PP_0168 – Surface adhesion protein, putative, Pseudomonas putida

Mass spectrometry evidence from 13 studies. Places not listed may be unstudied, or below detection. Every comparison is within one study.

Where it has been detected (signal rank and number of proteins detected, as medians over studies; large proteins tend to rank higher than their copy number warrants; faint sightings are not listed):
- cultured cells | no. 230 of 2000 (13 studies, middle half 140 to 460)

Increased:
- Pseudomonas putida KT2440 strain HGL0638 cultured in M9 glucose medium | isoprenol vs no isoprenol | quantified only in 0638 isoprenol (n=3)
- Pseudomonas putida KT2440 wild-type strain cultures | acetate vs glucose as carbon source | 2-fold (n=3)
- Pseudomonas putida KT2440 wild-type cells carrying plasmid pTE518 | 2 g/L isoprenol vs glucose | 2.1-fold (n=2)
- Pseudomonas putida KT2440 cultures | CRISPRi of PP_0226, PP_2339, PP_3365 vs control strain | 1.5-fold (n=3)
- Pseudomonas putida KT2440 isoprenol-producing CRISPRi strains | CRISPRi of PP_0812, PP_0815 vs control strain | 4.6-fold (n=3)
- Pseudomonas putida KT2440 CRISPRi strains engineered for isoprenol production | CRISPRi PP_0751+PP_4191 vs control strain | 1.9-fold (n=3)
- Pseudomonas putida KT2440 CRISPRi strains engineered for isoprenol production | CRISPRi PP_0751+PP_4192 vs control strain | 3.6-fold (n=3)

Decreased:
- engineered Pseudomonas putida KT2440 strain 2162 cells | fleQ deletion vs parent strain | 22-fold (n=4)
- engineered Pseudomonas putida KT2440 strain 2162 cells | gacA deletion vs parent strain | 46-fold (n=4)
- Pseudomonas putida KT2440 engineered strain 2595 | 24 h vs 8 h in tubes | 1.6-fold (n=3)
- Pseudomonas putida KT2440 engineered strain 2595 | 48 h vs 8 h in tubes | 2.1-fold (n=3)
- Pseudomonas putida KT2440 CRISPRi strains engineered for isoprenol production | CRISPRi PP_0368+PP_0751+PP_0812+PP_0815 vs control strain | 2.5-fold (n=3)
- Pseudomonas putida KT2440 CRISPRi strains engineered for isoprenol production | CRISPRi PP_0368+PP_0751+PP_0813 vs control strain | 3.2-fold (n=3)
- Pseudomonas putida KT2440 CRISPRi strains engineered for isoprenol production | CRISPRi PP_0368+PP_0812+PP_0813+PP_0815 vs control strain | 2.6-fold (n=3)
- Pseudomonas putida KT2440 CRISPRi strains engineered for isoprenol production | CRISPRi PP_0368+PP_0812+PP_0815+PP_2136 vs control strain | 3.4-fold (n=3); this study has 2 more such comparisons
- genome-reduced Pseudomonas putida KT2440 SEM1.4 cells grown on acetate minimal medium | acetate-evolved clone vs parental strain, both grown in 100 mM acetate | 4.7-fold (n=4)

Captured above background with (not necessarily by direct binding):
- Pseudomonas putida KT2440 cells labeled in situ and enriched on streptavidin | PQQ6 probe vs native PQQ | 2.2-fold (n=4)